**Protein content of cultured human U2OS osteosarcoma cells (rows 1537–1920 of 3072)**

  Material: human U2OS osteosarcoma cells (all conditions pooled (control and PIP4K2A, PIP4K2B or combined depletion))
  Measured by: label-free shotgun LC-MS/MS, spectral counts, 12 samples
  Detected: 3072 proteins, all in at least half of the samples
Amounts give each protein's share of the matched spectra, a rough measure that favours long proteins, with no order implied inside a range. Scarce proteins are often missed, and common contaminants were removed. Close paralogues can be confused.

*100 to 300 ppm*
AACS (Acetoacetyl-CoA synthetase); AAK1 (AP2-associated protein kinase 1); AAR2 (Protein AAR2 homolog); ABCD3 (ATP-binding cassette sub-family D member 3); ABCF3 (ATP-binding cassette sub-family F member 3); ABHD10 (Palmitoyl-protein thioesterase ABHD10, mitochondrial); ABI1 (Abl interactor 1); ACBD3 (Golgi resident protein GCP60); ACOT13 (Acyl-coenzyme A thioesterase 13); ACTR1B (Beta-centractin); ADD1 (Alpha-adducin); AGFG1 (Arf-GAP domain and FG repeat-containing protein 1); AHCYL1 (S-adenosylhomocysteine hydrolase-like protein 1); AK1 (Adenylate kinase isoenzyme 1); ALDOC (Fructose-bisphosphate aldolase C); AP3M1 (AP-3 complex subunit mu-1); AQR (RNA helicase aquarius); ARG2 (Arginase-2, mitochondrial); ARL2 (ADP-ribosylation factor-like protein 2); ARL3 (ADP-ribosylation factor-like protein 3); ARPC1A (Actin-related protein 2/3 complex subunit 1A); ARPC4 (Actin-related protein 2/3 complex subunit 4); ARPC5 (Actin-related protein 2/3 complex subunit 5); ARPC5L (Actin-related protein 2/3 complex subunit 5-like protein).
ATAD2 (ATPase family AAA domain-containing protein 2); ATOX1 (Copper transport protein ATOX1); ATP5PF (ATP synthase peripheral stalk subunit F6, mitochondrial); ATP6V1E1 (V-type proton ATPase subunit E 1); ATP6V1G1 (V-type proton ATPase subunit G 1); AURKA (Aurora kinase A); BAG3 (BAG family molecular chaperone regulator 3); BCAM (Basal cell adhesion molecule); BCAS2 (Pre-mRNA-splicing factor SPF27); BID (BH3-interacting domain death agonist); BUD31 (Protein BUD31 homolog); CAP2 (Adenylyl cyclase-associated protein 2); CAV1 (Caveolin-1); CAVIN2 (Caveolae-associated protein 2); CBFB (Core-binding factor subunit beta); CBX1 (Chromobox protein homolog 1); CCDC50 (Coiled-coil domain-containing protein 50); CD59 (CD59 glycoprotein); CDC42EP1 (Cdc42 effector protein 1); CDC73 (Parafibromin); CDK11A (Cyclin-dependent kinase 11A); CEP43 (Centrosomal protein 43); CHLSN (Protein cholesin); CHMP4B (Charged multivesicular body protein 4b).
CIRBP (Cold-inducible RNA-binding protein); CISD2 (CDGSH iron-sulfur domain-containing protein 2); CKB (Creatine kinase B-type); CLPTM1 (Putative lipid scramblase CLPTM1); CLPX (ATP-dependent clpX-like chaperone, mitochondrial); CLU (Clusterin); CNPY2 (Protein canopy homolog 2); COPS7B (COP9 signalosome complex subunit 7b); COPZ1 (Coatomer subunit zeta-1); COX6B1 (Cytochrome c oxidase subunit 6B1); CREBBP (CREB-binding protein); CRMP1 (Dihydropyrimidinase-related protein 1); CSK (Tyrosine-protein kinase CSK); CSNK2B (Casein kinase II subunit beta); CSRP1 (Cysteine and glycine-rich protein 1); CTBP2 (C-terminal-binding protein 2); CTNNB1 (Catenin beta-1); CTSZ (Cathepsin Z); CTTNBP2NL (CTTNBP2 N-terminal-like protein); CYB5A (Cytochrome b5); CYP51A1 (Lanosterol 14-alpha demethylase); DAD1 (Dolichyl-diphosphooligosaccharide--protein glycosyltransferase subunit DAD1); DAGLB (Diacylglycerol lipase-beta); DARS2 (Aspartate--tRNA ligase, mitochondrial).
DCAF13 (DDB1- and CUL4-associated factor 13); DCPS (m7GpppX diphosphatase); DCUN1D1 (DCN1-like protein 1); DDB2 (DNA damage-binding protein 2); DDX20 (Probable ATP-dependent RNA helicase DDX20); DDX24 (ATP-dependent RNA helicase DDX24); DDX52 (Probable ATP-dependent RNA helicase DDX52); DDX54 (ATP-dependent RNA helicase DDX54); DFFA (DNA fragmentation factor subunit alpha); DHCR24 (Delta(24)-sterol reductase); DHX16 (Pre-mRNA-splicing factor ATP-dependent RNA helicase DHX16); DIAPH1 (Protein diaphanous homolog 1); DIMT1 (Dimethyladenosine transferase); DNAJA3 (DnaJ homolog subfamily A member 3, mitochondrial); DNAJC10 (DnaJ homolog subfamily C member 10); DOCK7 (Dedicator of cytokinesis protein 7); DRG2 (Developmentally-regulated GTP-binding protein 2); DST (Dystonin); DYNC1LI2 (Cytoplasmic dynein 1 light intermediate chain 2); DYNLRB1 (Dynein light chain roadblock-type 1); EFL1 (Elongation factor-like GTPase 1); EIF4A2 (Eukaryotic initiation factor 4A-II); ENOPH1 (Enolase-phosphatase E1); EPS15L1 (Epidermal growth factor receptor substrate 15-like 1).
EPS8L2 (Epidermal growth factor receptor kinase substrate 8-like protein 2); ERC1 (ELKS/Rab6-interacting/CAST family member 1); ERLIN1 (Erlin-1); EXOC7 (Exocyst complex component 7); EXOSC2 (Exosome complex component RRP4); EXOSC3 (Exosome complex component RRP40); FAF1 (FAS-associated factor 1); FAHD1 (Oxaloacetate tautomerase FAHD1, mitochondrial); FAM120A (Constitutive coactivator of PPAR-gamma-like protein 1); FAM98A (Protein FAM98A); FAU (Ubiquitin-like FUBI-ribosomal protein eS30 fusion protein); FDFT1 (Squalene synthase); FHL1 (Four and a half LIM domains protein 1); FIS1 (Mitochondrial fission 1 protein); FKBP2 (Peptidyl-prolyl cis-trans isomerase FKBP2); FOXK1 (Forkhead box protein K1); GALK1 (Galactokinase); GAR1 (H/ACA ribonucleoprotein complex subunit 1); GATAD2B (Transcriptional repressor p66-beta); GBA1 (Lysosomal acid glucosylceramidase); GCLM (Glutamate--cysteine ligase regulatory subunit); GEMIN4 (Gem-associated protein 4); GFM1 (Elongation factor G, mitochondrial); GGCT (Gamma-glutamylcyclotransferase).
GMPPB (Mannose-1-phosphate guanylyltransferase catalytic subunit beta); GNAI3 (Guanine nucleotide-binding protein G(i) subunit alpha-3); GOLGB1 (Golgin subfamily B member 1); GPKOW (G-patch domain and KOW motifs-containing protein); GPX1 (Glutathione peroxidase 1); GPX8 (Probable glutathione peroxidase 8); GRPEL1 (GrpE protein homolog 1, mitochondrial); GSDMD (Gasdermin-D); GSK3B (Glycogen synthase kinase-3 beta); GTF3C5 (General transcription factor 3C polypeptide 5); GXYLT1 (Glucoside xylosyltransferase 1); H1-4 (Histone H1.4); HADH (Hydroxyacyl-coenzyme A dehydrogenase, mitochondrial); HBS1L (HBS1-like protein); HDGFL2 (Hepatoma-derived growth factor-related protein 2); HDHD5 (Haloacid dehalogenase-like hydrolase domain-containing 5); HEXIM1 (Protein HEXIM1); HGS (Hepatocyte growth factor-regulated tyrosine kinase substrate); HINT2 (Adenosine 5'-monophosphoramidase HINT2); HK2 (Hexokinase-2); HSBP1 (Heat shock factor-binding protein 1); IDH2 (Isocitrate dehydrogenase [NADP], mitochondrial); IDH3G (Isocitrate dehydrogenase [NAD] subunit gamma, mitochondrial); IFT25 (Intraflagellar transport protein 25 homolog).
IGBP1 (Immunoglobulin-binding protein 1); ILVBL (2-hydroxyacyl-CoA lyase 2); IMPDH1 (Inosine-5'-monophosphate dehydrogenase 1); IST1 (IST1 homolog); ITGAV (Integrin alpha-V); JUP (Junction plakoglobin); KIF11 (Kinesin-like protein KIF11); KIF2A (Kinesin-like protein KIF2A); KIFC1 (Kinesin-like protein KIFC1); KLC1 (Kinesin light chain 1); LACTB (Serine beta-lactamase-like protein LACTB, mitochondrial); LAMC1 (Laminin subunit gamma-1); LAMP1 (Lysosome-associated membrane glycoprotein 1); LARP7 (La-related protein 7); LBR (Delta(14)-sterol reductase LBR); LCP1 (Plastin-2); LGALS3 (Galectin-3); LIG3 (DNA ligase 3); LPP (Lipoma-preferred partner); LRPAP1 (Alpha-2-macroglobulin receptor-associated protein); LRRC20 (Leucine-rich repeat-containing protein 20); LRRC40 (Leucine-rich repeat-containing protein 40); LRWD1 (Leucine-rich repeat and WD repeat-containing protein 1); LSM4 (U6 snRNA-associated Sm-like protein LSm4).
LSM5 (U6 snRNA-associated Sm-like protein LSm5); LSM6 (U6 snRNA-associated Sm-like protein LSm6); LSM8 (U6 snRNA-associated Sm-like protein LSm8); LTN1 (E3 ubiquitin-protein ligase listerin); LUC7L3 (Luc7-like protein 3); LYPLA1 (Acyl-protein thioesterase 1); MAD2L1 (Mitotic spindle assembly checkpoint protein MAD2A); MAGT1 (Dolichyl-diphosphooligosaccharide--protein glycosyltransferase subunit MAGT1); MAP3K20 (Mitogen-activated protein kinase kinase kinase 20); MAP7D1 (MAP7 domain-containing protein 1); MAPK14 (Mitogen-activated protein kinase 14); MARCKSL1 (MARCKS-related protein); MBNL1 (Muscleblind-like protein 1); MCFD2 (Multiple coagulation factor deficiency protein 2); METAP1 (Methionine aminopeptidase 1); MMUT (Methylmalonyl-CoA mutase, mitochondrial); MORF4L1 (Mortality factor 4-like protein 1); MPHOSPH10 (U3 small nucleolar ribonucleoprotein protein MPP10); MRPL1 (Large ribosomal subunit protein uL1m); MRPL39 (Large ribosomal subunit protein mL39); MRPL41 (Large ribosomal subunit protein mL41); MRPL46 (Large ribosomal subunit protein mL46); MRPL50 (Large ribosomal subunit protein mL50); MRPL53 (Large ribosomal subunit protein mL53).
MRPL9 (Large ribosomal subunit protein bL9m); MRPS31 (Small ribosomal subunit protein mS31); MRPS34 (Small ribosomal subunit protein mS34); MRRF (Ribosome-recycling factor, mitochondrial); MT-CO2 (Cytochrome c oxidase subunit 2); NAA25 (N-alpha-acetyltransferase 25, NatB auxiliary subunit); NAA50 (N-alpha-acetyltransferase 50); NCLN (BOS complex subunit NCLN); NDRG3 (Protein NDRG3); NDUFB9 (NADH dehydrogenase [ubiquinone] 1 beta subcomplex subunit 9); NDUFS8 (NADH dehydrogenase [ubiquinone] iron-sulfur protein 8, mitochondrial); NDUFV1 (NADH dehydrogenase [ubiquinone] flavoprotein 1, mitochondrial); NENF (Neudesin); NFS1 (Cysteine desulfurase); NIF3L1 (NIF3-like protein 1); NIP7 (60S ribosome subunit biogenesis protein NIP7 homolog); NOLC1 (Nucleolar and coiled-body phosphoprotein 1); NOP14 (Nucleolar protein 14); NOP16 (Nucleolar protein 16); NT5DC2 (5'-nucleotidase domain-containing protein 2); NTMT1 (N-terminal Xaa-Pro-Lys N-methyltransferase 1); NUBP2 (Cytosolic Fe-S cluster assembly factor NUBP2); NUDCD2 (NudC domain-containing protein 2); NUF2 (Kinetochore protein Nuf2).
NUP188 (Nucleoporin NUP188); OCIAD1 (OCIA domain-containing protein 1); OGA (Protein O-GlcNAcase); OPA1 (Dynamin-like GTPase OPA1, mitochondrial); OXSR1 (Serine/threonine-protein kinase OSR1); PACSIN3 (Protein kinase C and casein kinase substrate in neurons protein 3); PAPSS1 (Bifunctional 3'-phosphoadenosine 5'-phosphosulfate synthase 1); PC (Pyruvate carboxylase, mitochondrial); PCID2 (PCI domain-containing protein 2); PDLIM2 (PDZ and LIM domain protein 2); PHPT1 (14 kDa phosphohistidine phosphatase); PIN4 (Peptidyl-prolyl cis-trans isomerase NIMA-interacting 4); PITHD1 (PITH domain-containing protein 1); POLE3 (DNA polymerase epsilon subunit 3); POLR1A (DNA-directed RNA polymerase I subunit RPA1); POLR1E (DNA-directed RNA polymerase I subunit RPA49); POLR2C (DNA-directed RNA polymerase II subunit RPB3); POLR2D (DNA-directed RNA polymerase II subunit RPB4); POLR2E (DNA-directed RNA polymerases I, II, and III subunit RPABC1); PON2 (Serum paraoxonase/arylesterase 2); PPFIBP1 (Liprin-beta-1); PPIE (Peptidyl-prolyl cis-trans isomerase E); PPIL1 (Peptidyl-prolyl cis-trans isomerase-like 1); PPM1F (Protein phosphatase 1F).
PPP1CB (Serine/threonine-protein phosphatase PP1-beta catalytic subunit); PPP1CC (Serine/threonine-protein phosphatase PP1-gamma catalytic subunit); PPP3CA (Protein phosphatase 3 catalytic subunit alpha); PPP3R1 (Calcineurin subunit B type 1); PPP4C (Serine/threonine-protein phosphatase 4 catalytic subunit); PPP4R1 (Serine/threonine-protein phosphatase 4 regulatory subunit 1); PPP5C (Serine/threonine-protein phosphatase 5); PPP6C (Serine/threonine-protein phosphatase 6 catalytic subunit); PPWD1 (Peptidylprolyl isomerase domain and WD repeat-containing protein 1); PQBP1 (Polyglutamine-binding protein 1); PRKAG1 (5'-AMP-activated protein kinase subunit gamma-1); PRKAR1A (cAMP-dependent protein kinase type I-alpha regulatory subunit); PRKRA (Interferon-inducible double-stranded RNA-dependent protein kinase activator A); PRPF3 (U4/U6 small nuclear ribonucleoprotein Prp3); PRRC2A (Protein PRRC2A); PSIP1 (PC4 and SFRS1-interacting protein); PSMB6 (Proteasome subunit beta type-6); PSMB7 (Proteasome subunit beta type-7); PSMD9 (26S proteasome non-ATPase regulatory subunit 9); PSMG1 (Proteasome assembly chaperone 1); PTPN12 (Tyrosine-protein phosphatase non-receptor type 12); PTPN2 (Tyrosine-protein phosphatase non-receptor type 2); PUS1 (Pseudouridylate synthase 1 homolog); PXN (Paxillin).
PYCR3 (Pyrroline-5-carboxylate reductase 3); Q6ZSR9 (Uncharacterized protein FLJ45252); QDPR (Dihydropteridine reductase); QNG1 (Queuosine 5'-phosphate N-glycosylase/hydrolase); QTRT1 (Queuine tRNA-ribosyltransferase catalytic subunit 1); RAB10 (Ras-related protein Rab-10); RAB13 (Ras-related protein Rab-13); RAB34 (Ras-related protein Rab-34); RAB6A (Ras-related protein Rab-6A); RABGGTB (Geranylgeranyl transferase type-2 subunit beta); RACGAP1 (Rac GTPase-activating protein 1); RAD21 (Double-strand-break repair protein rad21 homolog); RAI14 (Ankycorbin); RANBP3 (Ran-binding protein 3); RAP1B (Ras-related protein Rap-1b); RBBP7 (Histone-binding protein RBBP7); RCL1 (RNA 3'-terminal phosphate cyclase-like protein); RCN3 (Reticulocalbin-3); RDH11 (Retinol dehydrogenase 11); RELA (Transcription factor p65); RHOG (Rho-related GTP-binding protein RhoG); RHOT2 (Mitochondrial Rho GTPase 2); RNF20 (E3 ubiquitin-protein ligase BRE1A); RPF2 (Ribosome production factor 2 homolog).
RPL36AL (Ribosomal protein eL42-like); RPL37A (Large ribosomal subunit protein eL43); RPL7L1 (Ribosomal protein uL30-like); RRP9 (U3 small nucleolar RNA-interacting protein 2); RRS1 (Ribosome biogenesis regulatory protein homolog); S100A2 (Protein S100-A2); SACM1L (Phosphatidylinositol-3-phosphatase SAC1); SART3 (Spliceosome associated factor 3, U4/U6 recycling protein); SCAF8 (SR-related and CTD-associated factor 8); SCAMP3 (Secretory carrier-associated membrane protein 3); SCCPDH (Saccharopine dehydrogenase-like oxidoreductase); SEC24B (Protein transport protein Sec24B); SEC63 (Translocation protein SEC63 homolog); SF3B4 (Splicing factor 3B subunit 4); SGTA (Small glutamine-rich tetratricopeptide repeat-containing protein alpha); SKIC2 (Superkiller complex protein 2); SLAIN2 (SLAIN motif-containing protein 2); SLC25A10 (Mitochondrial dicarboxylate carrier); SLC2A1 (Solute carrier family 2, facilitated glucose transporter member 1); SLC4A1AP (Kanadaptin); SMARCC2 (SWI/SNF complex subunit SMARCC2); SMARCE1 (SWI/SNF-related matrix-associated actin-dependent regulator of chromatin subfamily E member 1); SMNDC1 (Survival of motor neuron-related-splicing factor 30); SNAP23 (Synaptosomal-associated protein 23).
SNRPB2 (U2 small nuclear ribonucleoprotein B''); SNRPD3 (Small nuclear ribonucleoprotein Sm D3); SNX5 (Sorting nexin-5); SOAT1 (Sterol O-acyltransferase 1); SPAG9 (C-Jun-amino-terminal kinase-interacting protein 4); SRP9 (Signal recognition particle 9 kDa protein); SRPK2 (SRSF protein kinase 2); SRSF10 (Serine/arginine-rich splicing factor 10); SRSF5 (Serine/arginine-rich splicing factor 5); SRXN1 (Sulfiredoxin-1); STAMBP (STAM-binding protein); STK4 (Serine/threonine-protein kinase 4); STT3B (Dolichyl-diphosphooligosaccharide--protein glycosyltransferase subunit STT3B); STUB1 (E3 ubiquitin-protein ligase CHIP); SUMF2 (Inactive C-alpha-formylglycine-generating enzyme 2); SUPT6H (Transcription elongation factor SPT6); SWAP70 (Switch-associated protein 70); SYNJ2BP (Synaptojanin-2-binding protein); SYNPO (Synaptopodin); TACC3 (Transforming acidic coiled-coil-containing protein 3); TAF15 (TATA-binding protein-associated factor 2N); TBCB (Tubulin-folding cofactor B); THOC2 (THO complex subunit 2); THOC6 (THO complex subunit 6).
TIMM13 (Mitochondrial import inner membrane translocase subunit Tim13); TM9SF3 (Transmembrane 9 superfamily member 3); TM9SF4 (Transmembrane 9 superfamily member 4); TMA7 (Translation machinery-associated protein 7); TMCO1 (Calcium load-activated calcium channel); TMED2 (Transmembrane emp24 domain-containing protein 2); TMED7 (Transmembrane emp24 domain-containing protein 7); TMEM214 (Transmembrane protein 214); TMX3 (Protein disulfide-isomerase TMX3); TNPO3 (Transportin-3); TP53BP1 (TP53-binding protein 1); TRA2A (Transformer-2 protein homolog alpha); TRAPPC3 (Trafficking protein particle complex subunit 3); TRIO (Triple functional domain protein); TRIP6 (Thyroid receptor-interacting protein 6); TSFM (Elongation factor Ts, mitochondrial); TSG101 (Tumor susceptibility gene 101 protein); TUBB4A (Tubulin beta-4A chain); TUBG1 (Tubulin gamma-1 chain); TXNDC17 (Thioredoxin domain-containing protein 17); U2SURP (U2 snRNP-associated SURP motif-containing protein); UBA3 (NEDD8-activating enzyme E1 catalytic subunit); UBAP2 (Ubiquitin-associated protein 2); UBE2D3 (Ubiquitin-conjugating enzyme E2 D3).
UBL4A (Ubiquitin-like protein 4A); UBR5 (E3 ubiquitin-protein ligase UBR5); UBXN1 (UBX domain-containing protein 1); UHRF1 (E3 ubiquitin-protein ligase UHRF1); UNC13D (Protein unc-13 homolog D); USP15 (Ubiquitin carboxyl-terminal hydrolase 15); UTP25 (U3 small nucleolar RNA-associated protein 25 homolog); UTP4 (U3 small nucleolar RNA-associated protein 4 homolog); UTRN (Utrophin); VAMP7 (Vesicle-associated membrane protein 7); VPS28 (Vacuolar protein sorting-associated protein 28 homolog); VPS45 (Vacuolar protein sorting-associated protein 45); VPS4B (Vacuolar protein sorting-associated protein 4B); WDR18 (WD repeat-containing protein 18); WDR36 (WD repeat-containing protein 36); WDR5 (WD repeat-containing protein 5); WDR82 (WD repeat-containing protein 82); YLPM1 (YLP motif-containing protein 1); YME1L1 (ATP-dependent zinc metalloprotease YME1L1); YTHDF3 (YTH domain-containing family protein 3); ZNF207 (BUB3-interacting and GLEBS motif-containing protein ZNF207); ZNF326 (DBIRD complex subunit ZNF326); ZNF622 (Cytoplasmic 60S subunit biogenesis factor ZNF622); ZNF638 (Zinc finger protein 638).